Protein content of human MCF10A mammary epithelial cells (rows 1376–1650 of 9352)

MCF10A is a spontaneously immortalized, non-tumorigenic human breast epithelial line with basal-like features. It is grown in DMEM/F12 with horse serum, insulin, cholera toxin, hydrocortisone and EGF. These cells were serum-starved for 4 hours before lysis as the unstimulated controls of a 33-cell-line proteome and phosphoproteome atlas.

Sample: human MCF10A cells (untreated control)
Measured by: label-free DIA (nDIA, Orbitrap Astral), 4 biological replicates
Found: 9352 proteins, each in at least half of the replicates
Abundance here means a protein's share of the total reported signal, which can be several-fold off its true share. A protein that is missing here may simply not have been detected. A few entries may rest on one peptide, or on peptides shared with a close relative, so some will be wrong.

1376. Phosphopantothenate--cysteine ligase (PPCS) [Q9HAB8] [110 ppm]
1377. Ras-related protein Rab-35 (RAB35) [Q15286] [110 ppm]
1378. ER membrane protein complex subunit 2 (EMC2) [Q15006] [110 ppm]
1379. Annexin A13 (ANXA13) [P27216] [110 ppm]
1380. NAD(P) transhydrogenase, mitochondrial (NNT) [Q13423] [110 ppm]
1381. Casein kinase II subunit beta (CSNK2B) [P67870] [110 ppm]
1382. Histone-binding protein RBBP4 (RBBP4) [Q09028] [110 ppm]
1383. Transportin-2 (TNPO2) [O14787] [110 ppm]
1384. GTPase NRas (NRAS) [P01111] [110 ppm]
1385. ADP-ribosylation factor 5 (ARF5) [P84085] [110 ppm]
1386. Keratin, type II cytoskeletal 5 (KRT5) [P13647] [110 ppm]
1387. Kynurenine--oxoglutarate transaminase 3 (KYAT3) [Q6YP21] [110 ppm]
1388. Sorting and assembly machinery component 50 homolog (SAMM50) [Q9Y512] [110 ppm]
1389. Phosphomannomutase 2 (PMM2) [O15305] [110 ppm]
1390. Protein flightless-1 homolog (FLII) [Q13045] [110 ppm]
1391. Double-stranded RNA-binding protein Staufen homolog 1 (STAU1) [O95793] [110 ppm]
1392. Prosaposin (PSAP) [P07602] [110 ppm]
1393. Cullin-4A (CUL4A) [Q13619] [110 ppm]
1394. GTP-binding protein Rheb (RHEB) [Q15382] [110 ppm]
1395. DNA replication licensing factor MCM7 (MCM7) [P33993] [110 ppm]
1396. Acidic leucine-rich nuclear phosphoprotein 32 family member E (ANP32E) [Q9BTT0] [110 ppm]
1397. Cadherin-1 (CDH1) [P12830] [110 ppm]
1398. DNA replication licensing factor MCM2 (MCM2) [P49736] [110 ppm]
1399. Ubiquitin-like modifier-activating enzyme 6 (UBA6) [A0AVT1] [110 ppm]
1400. U5 small nuclear ribonucleoprotein 200 kDa helicase (SNRNP200) [O75643] [110 ppm]
1401. Damage-control phosphatase ARMT1 (ARMT1) [Q9H993] [110 ppm]
1402. mRNA turnover protein 4 homolog (MRTO4) [Q9UKD2] [110 ppm]
1403. Thiosulfate sulfurtransferase (TST) [Q16762] [110 ppm]
1404. Tubulin-folding cofactor B (TBCB) [Q99426] [110 ppm]
1405. NEDD8-activating enzyme E1 catalytic subunit (UBA3) [Q8TBC4] [110 ppm]
1406. Small ubiquitin-related modifier 1 (SUMO1) [P63165] [110 ppm]
1407. Large ribosomal subunit protein uL2m (MRPL2) [Q5T653] [110 ppm]
1408. Gasdermin-E (GSDME) [O60443] [110 ppm]
1409. Alpha-endosulfine (ENSA) [O43768] [110 ppm]
1410. Retinol dehydrogenase 11 (RDH11) [Q8TC12] [110 ppm]
1411. Eukaryotic translation initiation factor 4 gamma 2 (EIF4G2) [P78344] [110 ppm]
1412. Beta/gamma crystallin domain-containing protein 1 (CRYBG1) [Q9Y4K1] [110 ppm]
1413. Serine/threonine-protein phosphatase CPPED1 (CPPED1) [Q9BRF8] [110 ppm]
1414. Cathepsin Z (CTSZ) [Q9UBR2] [110 ppm]
1415. Dihydropteridine reductase (QDPR) [P09417] [110 ppm]
1416. Inactive tyrosine-protein kinase 7 (PTK7) [Q13308] [110 ppm]
1417. Dual specificity mitogen-activated protein kinase kinase 2 (MAP2K2) [P36507] [110 ppm]
1418. Far upstream element-binding protein 3 (FUBP3) [Q96I24] [110 ppm]
1419. Eukaryotic translation initiation factor 3 subunit M (EIF3M) [Q7L2H7] [110 ppm]
1420. Vasodilator-stimulated phosphoprotein (VASP) [P50552] [110 ppm]
1421. PC4 and SFRS1-interacting protein (PSIP1) [O75475] [110 ppm]
1422. Large ribosomal subunit protein mL62 (MRPL58) [Q14197] [110 ppm]
1423. ATP-dependent clpX-like chaperone, mitochondrial (CLPX) [O76031] [110 ppm]
1424. Tyrosine-protein kinase Yes (YES1) [P07947] [110 ppm]
1425. Exportin-5 (XPO5) [Q9HAV4] [110 ppm]
1426. Vesicle-trafficking protein SEC22b (SEC22B) [O75396] [110 ppm]
1427. Cytoplasmic dynein 1 light intermediate chain 1 (DYNC1LI1) [Q9Y6G9] [110 ppm]
1428. Glutamine--fructose-6-phosphate aminotransferase [isomerizing] 1 (GFPT1) [Q06210] [110 ppm]
1429. Splicing factor 3B subunit 6 (SF3B6) [Q9Y3B4] [110 ppm]
1430. S-phase kinase-associated protein 1 (SKP1) [P63208] [110 ppm]
1431. N-acetylglucosamine-6-sulfatase (GNS) [P15586] [110 ppm]
1432. Importin-4 (IPO4) [Q8TEX9] [110 ppm]
1433. Sodium bicarbonate cotransporter 3 (SLC4A7) [Q9Y6M7] [110 ppm]
1434. Transketolase-like protein 2 (TKTL2) [Q9H0I9] [110 ppm]
1435. Uncharacterized protein C8orf34 (C8orf34) [Q49A92] [110 ppm]
1436. FAS-associated factor 2 (FAF2) [Q96CS3] [110 ppm]
1437. Transcription factor A, mitochondrial (TFAM) [Q00059] [110 ppm]
1438. Polyglutamine-binding protein 1 (PQBP1) [O60828] [110 ppm]
1439. Pyruvate carboxylase, mitochondrial (PC) [P11498] [110 ppm]
1440. RRP12-like protein (RRP12) [Q5JTH9] [110 ppm]
1441. DNA topoisomerase 2-alpha (TOP2A) [P11388] [110 ppm]
1442. Peptidyl-prolyl cis-trans isomerase FKBP9 (FKBP9) [O95302] [110 ppm]
1443. KRR1 small subunit processome component homolog (KRR1) [Q13601] [110 ppm]
1444. Scaffold attachment factor B1 (SAFB) [Q15424] [110 ppm]
1445. Nuclear cap-binding protein subunit 1 (NCBP1) [Q09161] [110 ppm]
1446. Asparagine synthetase [glutamine-hydrolyzing] (ASNS) [P08243] [110 ppm]
1447. Osteoclast-stimulating factor 1 (OSTF1) [Q92882] [110 ppm]
1448. Epiplakin (EPPK1) [P58107] [110 ppm]
1449. DNA topoisomerase 2-beta (TOP2B) [Q02880] [110 ppm]
1450. Mannosyl-oligosaccharide glucosidase (MOGS) [Q13724] [110 ppm]
1451. Spliceosome associated factor 3, U4/U6 recycling protein (SART3) [Q15020] [110 ppm]
1452. PAX3- and PAX7-binding protein 1 (PAXBP1) [Q9Y5B6] [110 ppm]
1453. Glutamate--cysteine ligase regulatory subunit (GCLM) [P48507] [110 ppm]
1454. Protein FAM162A (FAM162A) [Q96A26] [110 ppm]
1455. Proteasome assembly chaperone 1 (PSMG1) [O95456] [110 ppm]
1456. D-aminoacyl-tRNA deacylase 1 (DTD1) [Q8TEA8] [110 ppm]
1457. E3 ubiquitin-protein ligase RBX1 (RBX1) [P62877] [110 ppm]
1458. 1,4-alpha-glucan-branching enzyme (GBE1) [Q04446] [110 ppm]
1459. Glucosamine-6-phosphate deaminase 1 (GNPDA1) [P46926] [100 ppm]
1460. Ubiquitin recognition factor in ER-associated degradation protein 1 (UFD1) [Q92890] [100 ppm]
1461. ATP-dependent RNA helicase DDX42 (DDX42) [Q86XP3] [100 ppm]
1462. Bcl-2-like protein 13 (BCL2L13) [Q9BXK5] [100 ppm]
1463. pre-rRNA 2'-O-ribose RNA methyltransferase FTSJ3 (FTSJ3) [Q8IY81] [100 ppm]
1464. ATPase inhibitor, mitochondrial (ATP5IF1) [Q9UII2] [100 ppm]
1465. Glutathione S-transferase LANCL1 (LANCL1) [O43813] [100 ppm]
1466. Ubiquitin-conjugating enzyme E2 D3 (UBE2D3) [P61077] [100 ppm]
1467. Large ribosomal subunit protein mL43 (MRPL43) [Q8N983] [100 ppm]
1468. Protein canopy homolog 2 (CNPY2) [Q9Y2B0] [100 ppm]
1469. Stromelysin-1 (MMP3) [P08254] [100 ppm]
1470. Protein dpy-30 homolog (DPY30) [Q9C005] [100 ppm]
1471. Cytochrome b-c1 complex subunit 7 (UQCRB) [P14927] [100 ppm]
1472. Endothelial protein C receptor (PROCR) [Q9UNN8] [100 ppm]
1473. 3-hydroxyisobutyryl-CoA hydrolase, mitochondrial (HIBCH) [Q6NVY1] [100 ppm]
1474. U6 snRNA-associated Sm-like protein LSm4 (LSM4) [Q9Y4Z0] [100 ppm]
1475. Putative Polycomb group protein ASXL3 (ASXL3) [Q9C0F0] [100 ppm]
1476. COP9 signalosome complex subunit 7a (COPS7A) [Q9UBW8] [100 ppm]
1477. DAZ-associated protein 1 (DAZAP1) [Q96EP5] [100 ppm]
1478. Nucleolysin TIAR (TIAL1) [Q01085] [100 ppm]
1479. Small ribosomal subunit protein uS10m (MRPS10) [P82664] [100 ppm]
1480. Plakophilin-2 (PKP2) [Q99959] [100 ppm]
1481. Syndecan-4 (SDC4) [P31431] [100 ppm]
1482. Nuclear mitotic apparatus protein 1 (NUMA1) [Q14980] [100 ppm]
1483. Nuclear pore complex protein Nup107 (NUP107) [P57740] [100 ppm]
1484. NADH dehydrogenase [ubiquinone] 1 alpha subcomplex subunit 12 (NDUFA12) [Q9UI09] [100 ppm]
1485. DNA-directed RNA polymerases I and III subunit RPAC1 (POLR1C) [O15160] [100 ppm]
1486. m-AAA protease-interacting protein 1, mitochondrial (MAIP1) [Q8WWC4] [100 ppm]
1487. UDP-N-acetylhexosamine pyrophosphorylase (UAP1) [Q16222] [100 ppm]
1488. Mitogen-activated protein kinase 15 (MAPK15) [Q8TD08] [100 ppm]
1489. Ribosome biogenesis regulatory protein homolog (RRS1) [Q15050] [100 ppm]
1490. DnaJ homolog subfamily C member 8 (DNAJC8) [O75937] [100 ppm]
1491. N-acetyl-D-glucosamine kinase (NAGK) [Q9UJ70] [100 ppm]
1492. NEDD8-activating enzyme E1 regulatory subunit (NAE1) [Q13564] [100 ppm]
1493. Elongator complex protein 3 (ELP3) [Q9H9T3] [100 ppm]
1494. Ubiquitin carboxyl-terminal hydrolase isozyme L3 (UCHL3) [P15374] [100 ppm]
1495. Beta-catenin-like protein 1 (CTNNBL1) [Q8WYA6] [100 ppm]
1496. Serine/threonine-protein phosphatase PP1-gamma catalytic subunit (PPP1CC) [P36873] [100 ppm]
1497. Dynamin-like GTPase OPA1, mitochondrial (OPA1) [O60313] [100 ppm]
1498. Large ribosomal subunit protein bL19m (MRPL19) [P49406] [100 ppm]
1499. Bifunctional 3'-phosphoadenosine 5'-phosphosulfate synthase 1 (PAPSS1) [O43252] [100 ppm]
1500. Succinate--CoA ligase [ADP-forming] subunit beta, mitochondrial (SUCLA2) [Q9P2R7] [100 ppm]
1501. Polymerase delta-interacting protein 2 (POLDIP2) [Q9Y2S7] [100 ppm]
1502. DnaJ homolog subfamily C member 3 (DNAJC3) [Q13217] [100 ppm]
1503. DNA replication licensing factor MCM4 (MCM4) [P33991] [100 ppm]
1504. Cell adhesion molecule CEACAM5 (CEACAM5) [P06731] [100 ppm]
1505. Acylphosphatase-1 (ACYP1) [P07311] [100 ppm]
1506. COP9 signalosome complex subunit 6 (COPS6) [Q7L5N1] [100 ppm]
1507. U5 small nuclear ribonucleoprotein 40 kDa protein (SNRNP40) [Q96DI7] [100 ppm]
1508. Outer mitochondrial transmembrane helix translocase (ATAD1) [Q8NBU5] [100 ppm]
1509. C-terminal-binding protein 1 (CTBP1) [Q13363] [100 ppm]
1510. Kinesin light chain 2 (KLC2) [Q9H0B6] [100 ppm]
1511. Sorting nexin-5 (SNX5) [Q9Y5X3] [100 ppm]
1512. Polypeptide N-acetylgalactosaminyltransferase 2 (GALNT2) [Q10471] [100 ppm]
1513. Lanosterol synthase (LSS) [P48449] [100 ppm]
1514. 7-dehydrocholesterol reductase (DHCR7) [Q9UBM7] [100 ppm]
1515. Cytoplasmic aconitate hydratase (ACO1) [P21399] [100 ppm]
1516. Double-stranded RNA-specific adenosine deaminase (ADAR) [P55265] [100 ppm]
1517. Ganglioside GM2 activator (GM2A) [P17900] [99 ppm]
1518. 5'-nucleotidase (NT5E) [P21589] [99 ppm]
1519. PDZ domain-containing protein GIPC1 (GIPC1) [O14908] [99 ppm]
1520. Constitutive coactivator of PPAR-gamma-like protein 1 (FAM120A) [Q9NZB2] [99 ppm]
1521. Dynein light chain roadblock-type 1 (DYNLRB1) [Q9NP97] [99 ppm]
1522. V-type proton ATPase subunit E 1 (ATP6V1E1) [P36543] [99 ppm]
1523. Thyroid receptor-interacting protein 6 (TRIP6) [Q15654] [99 ppm]
1524. Protein phosphatase 1 regulatory subunit 12A (PPP1R12A) [O14974] [99 ppm]
1525. UDP-glucose:glycoprotein glucosyltransferase 1 (UGGT1) [Q9NYU2] [99 ppm]
1526. NADH dehydrogenase [ubiquinone] 1 alpha subcomplex subunit 9, mitochondrial (NDUFA9) [Q16795] [99 ppm]
1527. Lengsin (LGSN) [Q5TDP6] [99 ppm]
1528. AP-2 complex subunit sigma (AP2S1) [P53680] [98 ppm]
1529. Isocitrate dehydrogenase [NAD] subunit beta, mitochondrial (IDH3B) [O43837] [98 ppm]
1530. Signal transducer and activator of transcription 1-alpha/beta (STAT1) [P42224] [98 ppm]
1531. Translation initiation factor eIF2B subunit alpha (EIF2B1) [Q14232] [98 ppm]
1532. Protein phosphatase 1G (PPM1G) [O15355] [98 ppm]
1533. N-alpha-acetyltransferase 15, NatA auxiliary subunit (NAA15) [Q9BXJ9] [98 ppm]
1534. LRP chaperone MESD (MESD) [Q14696] [98 ppm]
1535. Mannose-1-phosphate guanylyltransferase catalytic subunit beta (GMPPB) [Q9Y5P6] [98 ppm]
1536. Inosine triphosphate pyrophosphatase (ITPA) [Q9BY32] [98 ppm]
1537. Glutaredoxin-related protein 5, mitochondrial (GLRX5) [Q86SX6] [98 ppm]
1538. Dual specificity mitogen-activated protein kinase kinase 1 (MAP2K1) [Q02750] [98 ppm]
1539. Receptor tyrosine-protein kinase erbB-4 (ERBB4) [Q15303] [98 ppm]
1540. c-Myc-binding protein (MYCBP) [Q99417] [98 ppm]
1541. COP9 signalosome complex subunit 8 (COPS8) [Q99627] [98 ppm]
1542. Matrix metalloproteinase-14 (MMP14) [P50281] [98 ppm]
1543. Peptidyl-prolyl cis-trans isomerase D (PPID) [Q08752] [98 ppm]
1544. Very-long-chain (3R)-3-hydroxyacyl-CoA dehydratase 2 (HACD2) [Q6Y1H2] [97 ppm]
1545. Periplakin (PPL) [O60437] [97 ppm]
1546. Cytoskeleton-associated protein 5 (CKAP5) [Q14008] [97 ppm]
1547. Protein cholesin (CHLSN) [Q9BRJ6] [97 ppm]
1548. Creatine kinase B-type (CKB) [P12277] [97 ppm]
1549. Acyl-coenzyme A thioesterase 9, mitochondrial (ACOT9) [Q9Y305] [97 ppm]
1550. m7GpppX diphosphatase (DCPS) [Q96C86] [97 ppm]
1551. Ras-related protein Rab-25 (RAB25) [P57735] [97 ppm]
1552. Hippocalcin-like protein 1 (HPCAL1) [P37235] [97 ppm]
1553. Galectin-3-binding protein (LGALS3BP) [Q08380] [97 ppm]
1554. Host cell factor 1 (HCFC1) [P51610] [97 ppm]
1555. Translocator protein (TSPO) [P30536] [97 ppm]
1556. Developmentally-regulated GTP-binding protein 1 (DRG1) [Q9Y295] [97 ppm]
1557. COP9 signalosome complex subunit 5 (COPS5) [Q92905] [97 ppm]
1558. TIP41-like protein (TIPRL) [O75663] [97 ppm]
1559. Mitochondrial 10-formyltetrahydrofolate dehydrogenase (ALDH1L2) [Q3SY69] [97 ppm]
1560. Hsp70-binding protein 1 (HSPBP1) [Q9NZL4] [97 ppm]
1561. PAT complex subunit CCDC47 (CCDC47) [Q96A33] [96 ppm]
1562. Transmembrane protein 126A (TMEM126A) [Q9H061] [96 ppm]
1563. Signal transducer and activator of transcription 3 (STAT3) [P40763] [96 ppm]
1564. N-alpha-acetyltransferase 50 (NAA50) [Q9GZZ1] [96 ppm]
1565. Serine/threonine-protein phosphatase 5 (PPP5C) [P53041] [96 ppm]
1566. Vacuolar protein sorting-associated protein VTA1 homolog (VTA1) [Q9NP79] [96 ppm]
1567. RNA-binding protein 25 (RBM25) [P49756] [96 ppm]
1568. Beta-actin-like protein 2 (ACTBL2) [Q562R1] [96 ppm]
1569. SEC23-interacting protein (SEC23IP) [Q9Y6Y8] [96 ppm]
1570. Tubulin alpha-1C chain (TUBA1C) [Q9BQE3] [96 ppm]
1571. Neurolysin, mitochondrial (NLN) [Q9BYT8] [96 ppm]
1572. Protein NipSnap homolog 1 (NIPSNAP1) [Q9BPW8] [96 ppm]
1573. Diablo IAP-binding mitochondrial protein (DIABLO) [Q9NR28] [96 ppm]
1574. Sphingosine-1-phosphate lyase 1 (SGPL1) [O95470] [96 ppm]
1575. Protein FAM98A (FAM98A) [Q8NCA5] [96 ppm]
1576. DNA repair protein RAD50 (RAD50) [Q92878] [96 ppm]
1577. CD2-associated protein (CD2AP) [Q9Y5K6] [96 ppm]
1578. DnaJ homolog subfamily A member 3, mitochondrial (DNAJA3) [Q96EY1] [96 ppm]
1579. Septin-8 (SEPTIN8) [Q92599] [95 ppm]
1580. Complex I assembly factor ACAD9, mitochondrial (ACAD9) [Q9H845] [95 ppm]
1581. Regulator of nonsense transcripts 1 (UPF1) [Q92900] [95 ppm]
1582. Nucleolar complex protein 2 homolog (NOC2L) [Q9Y3T9] [95 ppm]
1583. Saccharopine dehydrogenase-like oxidoreductase (SCCPDH) [Q8NBX0] [95 ppm]
1584. Large ribosomal subunit protein uL14m (MRPL14) [Q6P1L8] [95 ppm]
1585. Sorting nexin-3 (SNX3) [O60493] [95 ppm]
1586. BRCA2 and CDKN1A-interacting protein (BCCIP) [Q9P287] [94 ppm]
1587. COP9 signalosome complex subunit 2 (COPS2) [P61201] [94 ppm]
1588. Protein jagunal homolog 1 (JAGN1) [Q8N5M9] [94 ppm]
1589. Serpin B4 (SERPINB4) [P48594] [94 ppm]
1590. CD166 antigen (ALCAM) [Q13740] [94 ppm]
1591. Aldehyde dehydrogenase, dimeric NADP-preferring (ALDH3A1) [P30838] [94 ppm]
1592. Stromal interaction molecule 1 (STIM1) [Q13586] [94 ppm]
1593. Enolase-phosphatase E1 (ENOPH1) [Q9UHY7] [94 ppm]
1594. Mitochondrial glutamate carrier 1 (SLC25A22) [Q9H936] [94 ppm]
1595. V-type proton ATPase subunit d 1 (ATP6V0D1) [P61421] [94 ppm]
1596. Tyrosine-protein phosphatase non-receptor type 11 (PTPN11) [Q06124] [94 ppm]
1597. COP9 signalosome complex subunit 1 (GPS1) [Q13098] [94 ppm]
1598. NADH dehydrogenase [ubiquinone] 1 beta subcomplex subunit 2, mitochondrial (NDUFB2) [O95178] [93 ppm]
1599. E3 ubiquitin-protein ligase UBR4 (UBR4) [Q5T4S7] [93 ppm]
1600. Protein kinase C and casein kinase substrate in neurons protein 2 (PACSIN2) [Q9UNF0] [93 ppm]
1601. Importin subunit alpha-7 (KPNA6) [O60684] [93 ppm]
1602. Large ribosomal subunit protein bL20m (MRPL20) [Q9BYC9] [93 ppm]
1603. Large ribosomal subunit protein mL45 (MRPL45) [Q9BRJ2] [93 ppm]
1604. Acetyl-CoA carboxylase 1 (ACACA) [Q13085] [93 ppm]
1605. Apoptotic chromatin condensation inducer in the nucleus (ACIN1) [Q9UKV3] [93 ppm]
1606. Adapter molecule crk (CRK) [P46108] [93 ppm]
1607. ER membrane protein complex subunit 1 (EMC1) [Q8N766] [93 ppm]
1608. Aspartyl aminopeptidase (DNPEP) [Q9ULA0] [93 ppm]
1609. Pachytene checkpoint protein 2 homolog (TRIP13) [Q15645] [93 ppm]
1610. Enoyl-CoA delta isomerase 2 (ECI2) [O75521] [93 ppm]
1611. Coatomer subunit gamma-2 (COPG2) [Q9UBF2] [93 ppm]
1612. Protein Dr1 (DR1) [Q01658] [92 ppm]
1613. Interferon-induced, double-stranded RNA-activated protein kinase (EIF2AK2) [P19525] [92 ppm]
1614. Glucosamine 6-phosphate N-acetyltransferase (GNPNAT1) [Q96EK6] [92 ppm]
1615. Nardilysin (NRDC) [O43847] [92 ppm]
1616. Nuclear pore complex protein Nup155 (NUP155) [O75694] [92 ppm]
1617. Cell growth-regulating nucleolar protein (LYAR) [Q9NX58] [92 ppm]
1618. Geranylgeranyl transferase type-2 subunit alpha (RABGGTA) [Q92696] [92 ppm]
1619. F-box-like/WD repeat-containing protein TBL1X (TBL1X) [O60907] [92 ppm]
1620. Cytosolic purine 5'-nucleotidase (NT5C2) [P49902] [92 ppm]
1621. Chromatin target of PRMT1 protein (CHTOP) [Q9Y3Y2] [91 ppm]
1622. Metastasis-associated protein MTA2 (MTA2) [O94776] [91 ppm]
1623. Pyrroline-5-carboxylate reductase 2 (PYCR2) [Q96C36] [91 ppm]
1624. ER membrane protein complex subunit 3 (EMC3) [Q9P0I2] [91 ppm]
1625. Thioredoxin reductase 1, cytoplasmic (TXNRD1) [Q16881] [91 ppm]
1626. AP-3 complex subunit delta-1 (AP3D1) [O14617] [91 ppm]
1627. Deoxyuridine 5'-triphosphate nucleotidohydrolase, mitochondrial (DUT) [P33316] [91 ppm]
1628. Ragulator complex protein LAMTOR5 (LAMTOR5) [O43504] [91 ppm]
1629. DnaJ homolog subfamily B member 11 (DNAJB11) [Q9UBS4] [91 ppm]
1630. Rho-related GTP-binding protein RhoG (RHOG) [P84095] [91 ppm]
1631. General transcription factor IIF subunit 2 (GTF2F2) [P13984] [91 ppm]
1632. Carboxymethylenebutenolidase homolog (CMBL) [Q96DG6] [91 ppm]
1633. AP-1 complex subunit mu-1 (AP1M1) [Q9BXS5] [90 ppm]
1634. Plasma membrane calcium-transporting ATPase 1 (ATP2B1) [P20020] [90 ppm]
1635. Bleomycin hydrolase (BLMH) [Q13867] [90 ppm]
1636. Rho guanine nucleotide exchange factor 6 (ARHGEF6) [Q15052] [90 ppm]
1637. Desmoglein-3 (DSG3) [P32926] [90 ppm]
1638. AP-3 complex subunit mu-1 (AP3M1) [Q9Y2T2] [90 ppm]
1639. Ataxin-10 (ATXN10) [Q9UBB4] [90 ppm]
1640. Ubiquitin carboxyl-terminal hydrolase isozyme L5 (UCHL5) [Q9Y5K5] [90 ppm]
1641. Cyclin-dependent kinase 1 (CDK1) [P06493] [90 ppm]
1642. U3 small nucleolar ribonucleoprotein protein IMP3 (IMP3) [Q9NV31] [89 ppm]
1643. Importin subunit alpha-4 (KPNA3) [O00505] [89 ppm]
1644. STE20-like serine/threonine-protein kinase (SLK) [Q9H2G2] [89 ppm]
1645. Ataxin-2-like protein (ATXN2L) [Q8WWM7] [89 ppm]
1646. MAPK-interacting and spindle-stabilizing protein-like (MAPK1IP1L) [Q8NDC0] [89 ppm]
1647. Vitamin K epoxide reductase complex subunit 1-like protein 1 (VKORC1L1) [Q8N0U8] [89 ppm]
1648. E3 ubiquitin-protein ligase HUWE1 (HUWE1) [Q7Z6Z7] [89 ppm]
1649. Microtubule-actin cross-linking factor 1, isoforms 1/2/3/4/5 (MACF1) [Q9UPN3] [89 ppm]
1650. Cdc42-interacting protein 4 (TRIP10) [Q15642] [89 ppm]